== JEQ12_004318, ATP-dependent 6-phosphofructokinase, Ovis aries [A0A836CWG4] ==

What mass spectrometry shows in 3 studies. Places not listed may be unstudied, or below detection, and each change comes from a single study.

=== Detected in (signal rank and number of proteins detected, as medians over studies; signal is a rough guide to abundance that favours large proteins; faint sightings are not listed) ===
  sperm: no. 61 of 580 (1 study)
  lymphatic muscle cells: no. 380 of 770 (1 study)
  liver: no. 3100 of 4800 (1 study)